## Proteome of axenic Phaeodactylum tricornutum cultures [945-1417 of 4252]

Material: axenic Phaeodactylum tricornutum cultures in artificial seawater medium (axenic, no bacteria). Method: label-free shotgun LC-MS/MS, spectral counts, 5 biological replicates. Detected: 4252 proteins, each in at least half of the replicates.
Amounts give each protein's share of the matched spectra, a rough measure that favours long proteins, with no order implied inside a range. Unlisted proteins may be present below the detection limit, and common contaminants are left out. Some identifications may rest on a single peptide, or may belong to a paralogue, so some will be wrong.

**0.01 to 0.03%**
ACPZ (Acyl carrier protein {ECO:0000256); ACT1 (Actin/actin like protein {ECO:0000313); ADY18505.1 (cytochrome oxidase subunit II (mitochondrion)); ADY18506.1 (NADH dehydrogenase subunit 7 (mitochondrion)); ADY18507.1 (NADH dehydrogenase subunit 9-ribosomal protein S14 fusion protein (mitochondrion)); AP4MU (Predicted protein {ECO:0000313); ATPASE1-2B (P2B, P type ATPase {ECO:0000313); BGS1 (Predicted protein {ECO:0000313); CACYBP (Calcyclin-binding protein {ECO:0000313); CCL1 (Coumaryl-coa ligase {ECO:0000313).
CK2_1 (Predicted protein {ECO:0000313); COPIEPSILON (Predicted protein {ECO:0000313); CSN6 (COP9 SigNalosome subunit 6 {ECO:0000313); DXR (1-deoxy-d-xylulose-5-phosphate reductoisomerase {ECO:0000313); FABZ_1 (3R-hydroxyacyl-); FBP (Fructose-1,6-bisphosphatase {ECO:0000313); FBPC1 (Fructose-1,6-bisphosphatase {ECO:0000313); FBPC2 (Plastidic inositol phosphatase {ECO:0000313); FUM (Fumarate hydratase {ECO:0000313); GDCH (Glycine decarboxylase {ECO:0000313).
GMD1 (Gdp-mannose 4,6-dehydratase {ECO:0000313); GSR_1 (Glutathione-disulfide reductase {ECO:0000313); H1 (Histone linker H1 {ECO:0000313); HAD2 (3-hydroxyacyl-coenzyme A dehydrogenase {ECO:0000313); HEME (Uroporphyrinogen decarboxylase {ECO:0000313); HLIP2 (High light induced protein 2 {ECO:0000313); HNPL4 (Predicted protein {ECO:0000313); HRAD23; HSP40A (Chaperone, dnaj-like protein {ECO:0000313); IDS (Hydroxymethylbutenyl diphosphate reductase {ECO:0000313).
ISCU (Iron-sulphur assembly protein isc {ECO:0000313); LUT1-1 (Lutein deficient 1-like protein {ECO:0000313); NURF-55 (Chromatin assembly factor subunit c {ECO:0000313); PAS (Putative uncharacterized protein PAS {ECO:0000313); petB (Cytochrome b6); PFK_2 (Predicted protein {ECO:0000313); PGP (2-phosphoglycolate phosphatase {ECO:0000313); Phatr3_draftJ1316.p1 (Predicted protein {ECO:0000313); Phatr3_draftJ1704.p1 (Predicted protein {ECO:0000313); Phatr3_draftJ1820.p1 (Alcohol dehydrogenase {ECO:0000313).
Phatr3_draftJ289.p1 (Predicted protein {ECO:0000313); Phatr3_draftJ297.p1 (Predicted protein {ECO:0000313); Phatr3_draftJ358.p1 (Predicted protein {ECO:0000313); Phatr3_draftJ477.p1 (Predicted protein {ECO:0000313); Phatr3_draftJ748.p1; Phatr3_draftJ866.p1 (Predicted protein {ECO:0000313); Phatr3_draftJ870.p1 (Predicted protein {ECO:0000313); Phatr3_EG00272.p1 (Phosphatase {ECO:0000313); Phatr3_EG00274.p1; Phatr3_EG00353.p1.
Phatr3_EG00511.p1; Phatr3_EG00624.p1; Phatr3_EG00713.p1; Phatr3_EG00743.p1; Phatr3_EG00784.p1; Phatr3_EG00786.p1; Phatr3_EG01086.p1; Phatr3_EG01136.p1; Phatr3_EG01139.p1; Phatr3_EG01219.p1.
Phatr3_EG01410.p1; Phatr3_EG01475.p1; Phatr3_EG01477.p1; Phatr3_EG01648.p1; Phatr3_EG01802.p1; Phatr3_EG02026.p1 (Proteasome subunit alpha type {ECO:0000256); Phatr3_EG02146.p1 (Vacuolar protein sorting-associated protein 35 {ECO:0000313); Phatr3_EG02192.p1; Phatr3_EG02204.p1 (Predicted protein {ECO:0000313); Phatr3_EG02219.p1 (Predicted protein {ECO:0000313).
Phatr3_EG02244.p1 (Predicted protein {ECO:0000313); Phatr3_EG02246.p1 (Predicted protein {ECO:0000313); Phatr3_EG02282.p1 (Predicted protein {ECO:0000313); Phatr3_EG02316.p1 (Predicted protein {ECO:0000313); Phatr3_EG02321.p1 (Ferredoxin--NADP reductase {ECO:0000256); Phatr3_EG02347.p1 (Predicted protein {ECO:0000313); Phatr3_EG02351.p1 (Alpha subunit of glucosidase {ECO:0000313); Phatr3_EG02368.p1 (Predicted protein {ECO:0000313); Phatr3_EG02372.p1 (Predicted protein {ECO:0000313); Phatr3_EG02406.p1 (Predicted protein {ECO:0000313).
Phatr3_EG02408.p1 (Predicted protein {ECO:0000313); Phatr3_EG02460.p1; Phatr3_EG02490.p1 (Predicted protein {ECO:0000313); Phatr3_EG02513.p1 (Predicted protein {ECO:0000313); Phatr3_EG02519.p1 (Predicted protein {ECO:0000313); Phatr3_EG02528.p1 (Predicted protein {ECO:0000313); Phatr3_EG02565.p1 (Predicted protein {ECO:0000313); Phatr3_EG02575.p1 (Predicted protein {ECO:0000313); Phatr3_EG02663.p1 (Predicted protein {ECO:0000313); Phatr3_EG02670.p1 (Predicted protein {ECO:0000313).
Phatr3_J10025.p1 (Predicted protein {ECO:0000313); Phatr3_J10029.p1 (Predicted protein {ECO:0000313); Phatr3_J10769.p1 (Predicted protein {ECO:0000313); Phatr3_J10779.p1 (Predicted protein {ECO:0000313); Phatr3_J10781.p1 (Predicted protein {ECO:0000313); Phatr3_J10824.p1 (Predicted protein {ECO:0000313); Phatr3_J11151.p1 (Predicted protein {ECO:0000313); Phatr3_J11217.p1; Phatr3_J11281.p1 (Predicted protein {ECO:0000313); Phatr3_J11441.p1 (DNA-directed RNA polymerase {ECO:0000256).
Phatr3_J11792.p1 (Predicted protein {ECO:0000313); Phatr3_J12088.p1 (Peptidyl-prolyl cis-trans isomerase {ECO:0000256); Phatr3_J12174.p1 (Predicted protein {ECO:0000313); Phatr3_J12346.p1; Phatr3_J12354.p1 (Predicted protein {ECO:0000313); Phatr3_J12355.p1 (Predicted protein {ECO:0000313); Phatr3_J12379.p1; Phatr3_J12520.p1 (Predicted protein {ECO:0000313); Phatr3_J12587.p1 (Predicted protein {ECO:0000313); Phatr3_J12674.p1 (Predicted protein {ECO:0000313).
Phatr3_J12984.p1 (Predicted protein {ECO:0000313); Phatr3_J13047.p1 (Adenylyl cyclase-associated protein {ECO:0000256); Phatr3_J13057.p1; Phatr3_J13253.p1 (Predicted protein {ECO:0000313); Phatr3_J13320.p1 (Predicted protein {ECO:0000313); Phatr3_J1341.p1 (Predicted protein {ECO:0000313); Phatr3_J13417.p1 (Predicted protein {ECO:0000313); Phatr3_J13511.p1 (Predicted protein {ECO:0000313); Phatr3_J13662.p1 (Predicted protein {ECO:0000313); Phatr3_J1372.p1 (Predicted protein {ECO:0000313).
Phatr3_J14096.p1 (Predicted protein {ECO:0000313); Phatr3_J14294.p1 (Predicted protein {ECO:0000313); Phatr3_J14374.p1 (Predicted protein {ECO:0000313); Phatr3_J14457.p1; Phatr3_J14696.p1 (Predicted protein {ECO:0000313); Phatr3_J1484.p1; Phatr3_J15032.p1 (GrpE protein homolog {ECO:0000256); Phatr3_J15138.p1 (Predicted protein {ECO:0000313); Phatr3_J15286.p1 (Predicted protein {ECO:0000313); Phatr3_J15371.p1 (Predicted protein {ECO:0000313).
Phatr3_J15479.p1 (Predicted protein {ECO:0000313); Phatr3_J15495.p1 (Glucokinase {ECO:0000313); Phatr3_J15595.p1 (Predicted protein {ECO:0000313); Phatr3_J15632.p1 (Predicted protein {ECO:0000313); Phatr3_J15740.p1 (Predicted protein {ECO:0000313); Phatr3_J15806.p1 (Pds-like3, phytoene desaturase-like protein {ECO:0000313); Phatr3_J15852.p1 (Predicted protein {ECO:0000313); Phatr3_J15977.p1 (Predicted protein {ECO:0000313); Phatr3_J16073.p1 (Predicted protein {ECO:0000313); Phatr3_J16281.p1 (Predicted protein {ECO:0000313).
Phatr3_J16375.p1 (Pyrroline-5-carboxylate reductase {ECO:0000313); Phatr3_J16471.p1 (Predicted protein {ECO:0000313); Phatr3_J16540.p1 (Predicted protein {ECO:0000313); Phatr3_J16603.p1 (Predicted protein {ECO:0000313); Phatr3_J16827.p1 (Predicted protein {ECO:0000313); Phatr3_J16963.p1 (Glutaminyl-trna synthetase {ECO:0000313); Phatr3_J17408.p1 (Predicted protein {ECO:0000313); Phatr3_J17772.p1 (Predicted protein {ECO:0000313); Phatr3_J17860.p1 (Predicted protein {ECO:0000313); Phatr3_J17895.p1 (Predicted protein {ECO:0000313).
Phatr3_J18008.p1; Phatr3_J18064.p1 (Predicted protein {ECO:0000313); Phatr3_J18274.p1 (Peptidyl-prolyl cis-trans isomerase {ECO:0000256); Phatr3_J18335.p1 (Predicted protein {ECO:0000313); Phatr3_J18769.p1 (Predicted protein {ECO:0000313); Phatr3_J19152.p1 (Predicted protein {ECO:0000313); Phatr3_J19341.p1 (Predicted protein {ECO:0000313); Phatr3_J19518.p1 (Predicted protein {ECO:0000313); Phatr3_J19568.p1 (Predicted protein {ECO:0000313); Phatr3_J20608.p1 (Predicted protein {ECO:0000313).
Phatr3_J20677.p1 (Predicted protein {ECO:0000313); Phatr3_J21181.p1 (Predicted protein {ECO:0000313); Phatr3_J21316.p1; Phatr3_J21323.p1 (Predicted protein {ECO:0000313); Phatr3_J21420.p1 (Predicted protein {ECO:0000313); Phatr3_J21897.p1 (G protein beta subunit {ECO:0000313); Phatr3_J22896.p1 (ATPase ASNA1 homolog {ECO:0000256); Phatr3_J22919.p1 (Predicted protein {ECO:0000313); Phatr3_J23639.p1 (Precursor of phosphorylase udp-glucose diphosphorylase {ECO:0000313); Phatr3_J23811.p1 (Predicted protein {ECO:0000313).
Phatr3_J23908.p1 (Predicted protein {ECO:0000313); Phatr3_J23920.p1 (Predicted protein {ECO:0000313); Phatr3_J24474.p1 (Proteasome subunit alpha type {ECO:0000256); Phatr3_J25000.p1 (Predicted protein {ECO:0000313); Phatr3_J25067.p1 (Predicted protein {ECO:0000313); Phatr3_J25360.p1 (Short-chain dehydrogenase/reductase acting with NAD or NADP as acceptor {ECO:0000313); Phatr3_J25433.p1 (Predicted protein {ECO:0000313); Phatr3_J25577.p1 (Predicted protein {ECO:0000313); Phatr3_J26299.p1 (Predicted protein {ECO:0000313); Phatr3_J26980.p1 (T-complex protein 1 subunit alpha {ECO:0000256).
Phatr3_J27190.p1 (Predicted protein {ECO:0000313); Phatr3_J27385.p1 (Predicted protein {ECO:0000313); Phatr3_J27696.p1 (Predicted protein {ECO:0000313); Phatr3_J27735.p1 (Predicted protein {ECO:0000313); Phatr3_J27851.p1; Phatr3_J27889.p1 (Predicted protein {ECO:0000313); Phatr3_J27972.p1 (Predicted protein {ECO:0000313); Phatr3_J2808.p1 (Predicted protein {ECO:0000313); Phatr3_J28147.p1 (Predicted protein {ECO:0000313); Phatr3_J28202.p1 (Proteasome subunit alpha type {ECO:0000256).
Phatr3_J28562.p1 (Predicted protein {ECO:0000313); Phatr3_J28585.p1 (Branched-chain-amino-acid aminotransferase {ECO:0000256); Phatr3_J28979.p1 (Predicted protein {ECO:0000313); Phatr3_J29029.p1 (Predicted protein {ECO:0000313); Phatr3_J29423.p1; Phatr3_J29887.p1 (Predicted protein {ECO:0000313); Phatr3_J30315.p1 (Predicted protein {ECO:0000313); Phatr3_J3046.p1 (Predicted protein {ECO:0000313); Phatr3_J30471.p1 (Methylenetetrahydrofolate reductase {ECO:0000256); Phatr3_J30486.p1 (Predicted protein {ECO:0000313).
Phatr3_J31133.p1 (Predicted protein {ECO:0000313); Phatr3_J31339.p1 (Predicted protein {ECO:0000313); Phatr3_J31409.p1 (Predicted protein {ECO:0000313); Phatr3_J31447.p1 (Predicted protein {ECO:0000313); Phatr3_J31619.p1 (Predicted protein {ECO:0000313); Phatr3_J31704.p1 (Predicted protein {ECO:0000313); Phatr3_J31846.p1 (Predicted protein {ECO:0000313); Phatr3_J32219.p1 (Predicted protein {ECO:0000313); Phatr3_J32311.p1 (Predicted protein {ECO:0000313); Phatr3_J32916.p1 (Predicted protein {ECO:0000313).
Phatr3_J33342.p1 (Predicted protein {ECO:0000313); Phatr3_J33844.p1 (Predicted protein {ECO:0000313); Phatr3_J34093.p1 (Predicted protein {ECO:0000313); Phatr3_J34096.p1 (Predicted protein {ECO:0000313); Phatr3_J34392.p1 (Predicted protein {ECO:0000313); Phatr3_J34422.p1 (Predicted protein {ECO:0000313); Phatr3_J34538.p1 (Predicted protein {ECO:0000313); Phatr3_J34564.p1 (Predicted protein {ECO:0000313); Phatr3_J34632.p1 (Predicted protein {ECO:0000313); Phatr3_J34681.p1 (Predicted protein {ECO:0000313).
Phatr3_J34884.p1 (Predicted protein {ECO:0000313); Phatr3_J34920.p1 (Predicted protein {ECO:0000313); Phatr3_J34995.p1 (Predicted protein {ECO:0000313); Phatr3_J35057.p1 (Predicted protein {ECO:0000313); Phatr3_J35065.p1; Phatr3_J35319.p1 (Predicted protein {ECO:0000313); Phatr3_J35590.p1 (Predicted protein {ECO:0000313); Phatr3_J35960.p1 (Predicted protein {ECO:0000313); Phatr3_J36013.p1 (Predicted protein {ECO:0000313); Phatr3_J36600.p1 (Predicted protein {ECO:0000313).
Phatr3_J36840.p1 (Predicted protein {ECO:0000313); Phatr3_J37164.p1 (Predicted protein {ECO:0000313); Phatr3_J37171.p1 (Predicted protein {ECO:0000313); Phatr3_J37468.p1 (Predicted protein {ECO:0000313); Phatr3_J37572.p1 (Predicted protein {ECO:0000313); Phatr3_J37579.p1 (Predicted protein {ECO:0000313); Phatr3_J38067.p1 (Predicted protein {ECO:0000313); Phatr3_J38130.p1 (Predicted protein {ECO:0000313); Phatr3_J38149.p1 (Predicted protein {ECO:0000313); Phatr3_J38299.p1 (Predicted protein {ECO:0000313).
Phatr3_J38433.p1 (Predicted protein {ECO:0000313); Phatr3_J38509.p1 (Arginase {ECO:0000256); Phatr3_J38891.p1 (Predicted protein {ECO:0000313); Phatr3_J39627.p1 (Predicted protein {ECO:0000313); Phatr3_J39648.p1 (Predicted protein {ECO:0000313); Phatr3_J40048.p1 (Predicted protein {ECO:0000313); Phatr3_J40626.p1 (Predicted protein {ECO:0000313); Phatr3_J40956.p1 (Predicted protein {ECO:0000313); Phatr3_J41244.p1 (Predicted protein {ECO:0000313); Phatr3_J41409.p1 (Predicted protein {ECO:0000313).
Phatr3_J41701.p1 (Predicted protein {ECO:0000313); Phatr3_J42245.p1 (Predicted protein {ECO:0000313); Phatr3_J42361.p1 (Predicted protein {ECO:0000313); Phatr3_J42487.p1 (Predicted protein {ECO:0000313); Phatr3_J42505.p1 (Predicted protein {ECO:0000313); Phatr3_J42523.p1 (Predicted protein {ECO:0000313); Phatr3_J42592.p1 (Predicted protein {ECO:0000313); Phatr3_J42619.p1 (Predicted protein {ECO:0000313); Phatr3_J42625.p1 (Predicted protein {ECO:0000313); Phatr3_J42650.p1 (Predicted protein {ECO:0000313).
Phatr3_J42663.p1 (Predicted protein {ECO:0000313); Phatr3_J42721.p1 (Predicted protein {ECO:0000313); Phatr3_J42774.p1 (Predicted protein {ECO:0000313); Phatr3_J42776.p1 (Predicted protein {ECO:0000313); Phatr3_J42790.p1 (Predicted protein {ECO:0000313); Phatr3_J42835.p1 (Predicted protein {ECO:0000313); Phatr3_J42848.p1 (Predicted protein {ECO:0000313); Phatr3_J42911.p1 (Predicted protein {ECO:0000313); Phatr3_J42957.p1 (Predicted protein {ECO:0000313); Phatr3_J42962.p1 (2-phosphoglycerate dehydratase {ECO:0000313).
Phatr3_J42989.p1 (Predicted protein {ECO:0000313); Phatr3_J43016.p1 (Predicted protein {ECO:0000313); Phatr3_J43061.p1 (Predicted protein {ECO:0000313); Phatr3_J43124.p1 (Predicted protein {ECO:0000313); Phatr3_J43207.p1 (Predicted protein {ECO:0000313); Phatr3_J43225.p1 (Predicted protein {ECO:0000313); Phatr3_J43274.p1 (Predicted protein {ECO:0000313); Phatr3_J43581.p1 (Predicted protein {ECO:0000313); Phatr3_J43658.p1; Phatr3_J43684.p1 (Predicted protein {ECO:0000313).
Phatr3_J43689.p1 (Predicted protein {ECO:0000313); Phatr3_J43831.p1 (Predicted protein {ECO:0000313); Phatr3_J43900.p1 (Predicted protein {ECO:0000313); Phatr3_J43922.p1 (Predicted protein {ECO:0000313); Phatr3_J43954.p1 (Predicted protein {ECO:0000313); Phatr3_J44212.p1 (Predicted protein {ECO:0000313); Phatr3_J44302.p1 (Predicted protein {ECO:0000313); Phatr3_J44310.p1 (Predicted protein {ECO:0000313); Phatr3_J44332.p1 (Predicted protein {ECO:0000313); Phatr3_J44341.p1 (Predicted protein {ECO:0000313).
Phatr3_J44357.p1 (Predicted protein {ECO:0000313); Phatr3_J44386.p1 (Predicted protein {ECO:0000313); Phatr3_J44420.p1 (Predicted protein {ECO:0000313); Phatr3_J44449.p1 (Predicted protein {ECO:0000313); Phatr3_J44459.p1 (Predicted protein {ECO:0000313); Phatr3_J44546.p1 (Predicted protein {ECO:0000313); Phatr3_J44554.p1 (Predicted protein {ECO:0000313); Phatr3_J44586.p1; Phatr3_J44630.p1 (Predicted protein {ECO:0000313); Phatr3_J44729.p1 (Predicted protein {ECO:0000313).
Phatr3_J44756.p1 (Predicted protein {ECO:0000313); Phatr3_J44804.p1 (Predicted protein {ECO:0000313); Phatr3_J44833.p1; Phatr3_J44959.p1 (Predicted protein {ECO:0000313); Phatr3_J45040.p1; Phatr3_J45057.p1 (Predicted protein {ECO:0000313); Phatr3_J45064.p1 (Predicted protein {ECO:0000313); Phatr3_J45401.p1 (Predicted protein {ECO:0000313); Phatr3_J45428.p1 (Predicted protein {ECO:0000313); Phatr3_J45434.p1 (Nad-dependent epimerase/dehydratase {ECO:0000313).
Phatr3_J45479.p1 (Predicted protein {ECO:0000313); Phatr3_J45522.p1 (Predicted protein {ECO:0000313); Phatr3_J45582.p1 (Predicted protein {ECO:0000313); Phatr3_J45717.p1 (Predicted protein {ECO:0000313); Phatr3_J45763.p1 (Predicted protein {ECO:0000313); Phatr3_J45773.p1 (ATP-dependent Clp protease proteolytic subunit {ECO:0000256); Phatr3_J45792.p1 (Predicted protein {ECO:0000313); Phatr3_J45854.p1 (Predicted protein {ECO:0000313); Phatr3_J45886.p1 (Predicted protein {ECO:0000313); Phatr3_J45898.p1 (Predicted protein {ECO:0000313).
Phatr3_J45921.p1 (Predicted protein {ECO:0000313); Phatr3_J45947.p1 (Predicted protein {ECO:0000313); Phatr3_J46323.p1 (Predicted protein {ECO:0000313); Phatr3_J46347.p1 (Predicted protein {ECO:0000313); Phatr3_J46395.p1 (Predicted protein {ECO:0000313); Phatr3_J46402.p1 (Predicted protein {ECO:0000313); Phatr3_J46448.p1 (Predicted protein {ECO:0000313); Phatr3_J46522.p1 (Predicted protein {ECO:0000313); Phatr3_J46531.p1 (Predicted protein {ECO:0000313); Phatr3_J46626.p1 (Predicted protein {ECO:0000313).
Phatr3_J46758.p1 (Predicted protein {ECO:0000313); Phatr3_J46792.p1 (Predicted protein {ECO:0000313); Phatr3_J46834.p1 (Predicted protein {ECO:0000313); Phatr3_J46881.p1 (Predicted protein {ECO:0000313); Phatr3_J47006.p1 (Predicted protein {ECO:0000313); Phatr3_J47010.p1 (Predicted protein {ECO:0000313); Phatr3_J47193.p1; Phatr3_J47306.p1 (Predicted protein {ECO:0000313); Phatr3_J47565.p1 (Predicted protein {ECO:0000313); Phatr3_J47843.p1 (Predicted protein {ECO:0000313).
Phatr3_J47918.p1 (Predicted protein {ECO:0000313); Phatr3_J47951.p1 (Predicted protein {ECO:0000313); Phatr3_J47954.p1 (Predicted protein {ECO:0000313); Phatr3_J48151.p1 (Metacaspase {ECO:0000313); Phatr3_J48186.p1 (Predicted protein {ECO:0000313); Phatr3_J48195.p1 (Predicted protein {ECO:0000313); Phatr3_J48211.p1 (Predicted protein {ECO:0000313); Phatr3_J48302.p1 (Predicted protein {ECO:0000313); Phatr3_J48338.p1 (Predicted protein {ECO:0000313); Phatr3_J48359.p1 (Predicted protein {ECO:0000313).
Phatr3_J48371.p1 (Predicted protein {ECO:0000313); Phatr3_J48468.p1 (Predicted protein {ECO:0000313); Phatr3_J48476.p1 (Predicted protein {ECO:0000313); Phatr3_J48507.p1 (Predicted protein {ECO:0000313); Phatr3_J48570.p1 (Predicted protein {ECO:0000313); Phatr3_J48686.p1 (Predicted protein {ECO:0000313); Phatr3_J48699.p1 (Predicted protein {ECO:0000313); Phatr3_J48704.p1 (Predicted protein {ECO:0000313); Phatr3_J48751.p1 (Predicted protein {ECO:0000313); Phatr3_J48785.p1 (Predicted protein {ECO:0000313).
Phatr3_J48791.p1 (Predicted protein {ECO:0000313); Phatr3_J48795.p1 (Predicted protein {ECO:0000313); Phatr3_J48865.p1 (Predicted protein {ECO:0000313); Phatr3_J48885.p1 (Predicted protein {ECO:0000313); Phatr3_J48921.p1 (Predicted protein {ECO:0000313); Phatr3_J49153.p1 (Predicted protein {ECO:0000313); Phatr3_J49248.p1 (Predicted protein {ECO:0000313); Phatr3_J49325.p1 (Predicted protein {ECO:0000313); Phatr3_J4936.p1 (Predicted protein {ECO:0000313); Phatr3_J49389.p1 (Predicted protein {ECO:0000313).
Phatr3_J49399.p1 (Predicted protein {ECO:0000313); Phatr3_J49425.p1 (Predicted protein {ECO:0000313); Phatr3_J49550.p1 (Predicted protein {ECO:0000313); Phatr3_J49652.p1 (Predicted protein {ECO:0000313); Phatr3_J49777.p1 (Predicted protein {ECO:0000313); Phatr3_J49815.p1 (Predicted protein {ECO:0000313); Phatr3_J49850.p1 (Predicted protein {ECO:0000313); Phatr3_J49866.p1 (Predicted protein {ECO:0000313); Phatr3_J49881.p1 (Predicted protein {ECO:0000313); Phatr3_J49943.p1 (Predicted protein {ECO:0000313).
Phatr3_J49951.p1 (Predicted protein {ECO:0000313); Phatr3_J49969.p1 (Predicted protein {ECO:0000313); Phatr3_J50026.p1 (Predicted protein {ECO:0000313); Phatr3_J50034.p1 (CTP synthase {ECO:0000256); Phatr3_J50051.p1 (Predicted protein {ECO:0000313); Phatr3_J50437.p1 (Predicted protein {ECO:0000313); Phatr3_J50480.p1 (Predicted protein {ECO:0000313); Phatr3_J50499.p1 (Predicted protein {ECO:0000313); Phatr3_J50516.p1 (Predicted protein {ECO:0000313); Phatr3_J50520.p1 (Predicted protein {ECO:0000313).
Phatr3_J50546.p1 (Predicted protein {ECO:0000313); Phatr3_J50570.p1 (Predicted protein {ECO:0000313); Phatr3_J50770.p1 (Predicted protein {ECO:0000313); Phatr3_J50796.p1 (Predicted protein {ECO:0000313); Phatr3_J50825.p1; Phatr3_J50885.p1; Phatr3_J50961.p1 (Predicted protein {ECO:0000313); Phatr3_J51120.p1 (Predicted protein {ECO:0000313); Phatr3_J51245.p1; Phatr3_J5145.p1 (Predicted protein {ECO:0000313).
Phatr3_J51691.p1 (Proteasome subunit beta type {ECO:0000256); Phatr3_J51837.p1 (Predicted protein {ECO:0000313); Phatr3_J52058.p1 (Myosin B {ECO:0000313); Phatr3_J54026.p1 (Predicted protein {ECO:0000313); Phatr3_J54285.p1; Phatr3_J54493.p1 (Udp-n-acetylglucosamine diphosphorylase {ECO:0000313); Phatr3_J54872.p1 (Metacaspase {ECO:0000313); Phatr3_J54952.p1 (Predicted protein {ECO:0000313); Phatr3_J54969.p1 (Aliphatic amidase {ECO:0000313); Phatr3_J55197.p1.
Phatr3_J5685.p1 (Proteasome subunit alpha type {ECO:0000256); Phatr3_J6834.p1 (Predicted protein {ECO:0000313); Phatr3_J7173.p1 (6,7-dimethyl-8-ribityllumazine synthase {ECO:0000256); Phatr3_J7208.p1 (Predicted protein {ECO:0000313); Phatr3_J7893.p1 (30S ribosomal protein S15 {ECO:0000256); Phatr3_J8185.p1 (Predicted protein {ECO:0000313); Phatr3_J8324.p1 (Predicted protein {ECO:0000313); Phatr3_J843.p1 (Predicted protein {ECO:0000313); Phatr3_J8678.p1; Phatr3_J8691.p1 (Predicted protein {ECO:0000313).
Phatr3_J8706.p1; Phatr3_J8720.p1 (Predicted protein {ECO:0000313); Phatr3_J8741.p1 (Predicted protein {ECO:0000313); Phatr3_J8773.p1; Phatr3_J8940.p1 (Peptidyl-prolyl cis-trans isomerase {ECO:0000256); Phatr3_J9011.p1 (Peptidyl-prolyl cis-trans isomerase {ECO:0000256); Phatr3_J9035.p1 (Glutaredoxin {ECO:0000256); Phatr3_J9157.p1; Phatr3_J9231.p1 (Predicted protein {ECO:0000313); Phatr3_J9654.p1 (Histidinol dehydrogenase {ECO:0000256).
Phatr3_J9697.p1 (Predicted protein {ECO:0000313); Phatr3_J9894.p1 (Predicted protein {ECO:0000313); PK4A (Pyruvate kinase {ECO:0000256); PTRABX1 (Predicted protein {ECO:0000313); RAB5A (Predicted protein {ECO:0000313); RAB6 (Predicted protein {ECO:0000313); RABX2 (Predicted protein {ECO:0000313); RBCMT (Ribulose-1,5-bisphosphate carboxylase/oxygenase small subunit N-methyltransferase I {ECO:0000313); RPB1 (DNA-directed RNA polymerase {ECO:0000256); rpl18 (Large ribosomal subunit protein uL18c).
rpl20 (Large ribosomal subunit protein bL20c); rpl22 (Large ribosomal subunit protein uL22c); rpl31 (Large ribosomal subunit protein bL31c); rpl5 (Large ribosomal subunit protein uL5c); rpl6 (Large ribosomal subunit protein uL6c); RPN11 (Regulatory proteasome non-atpase subunit 11 {ECO:0000313); RPN12 (Regulatory proteasome non-atpase subunit 12 {ECO:0000313); RPN2 (Regulatory proteasome non-atpase subunit 2 {ECO:0000313); RPN7 (Regulatory proteasome non-atpase subunit 7 {ECO:0000313); RPN8 (Regulatory proteasome non-atpase subunit 8 {ECO:0000313).
rpoB (DNA-directed RNA polymerase subunit beta); rps16 (Small ribosomal subunit protein bS16c); rps18 (Small ribosomal subunit protein bS18c); rps19 (Small ribosomal subunit protein uS19c); rps5 (Small ribosomal subunit protein uS5c); rps8 (Small ribosomal subunit protein uS8c); rps9 (Small ribosomal subunit protein uS9c); SDH2 (Succinate dehydrogenase); SEC61ALPHA (Transport protein Sec61 alpha subunit {ECO:0000313); SEC7D (Predicted protein {ECO:0000313).
SKT1 (Succinyl-CoA:3-ketoacid-coenzyme A transferase {ECO:0000256); SLY1 (Predicted protein {ECO:0000313); SYBE (Predicted protein {ECO:0000313); SYBF (Predicted protein {ECO:0000313); thiG (Thiazole synthase); TIM_1 (Triosephosphate isomerase {ECO:0000256); TPS2 (Bifunctional trehalose-6-phosphate synthase {ECO:0000313); TRPB (Tryptophan synthase, beta chain {ECO:0000313); TRX-F (Thioredoxin f {ECO:0000313); TRX-O (Thioredoxin {ECO:0000256).
ycf3 (Photosystem I assembly protein Ycf3); YP_874476.1 (50S ribosomal protein L13 (chloroplast)); ZDS (Zeta-carotene desaturase {ECO:0000313).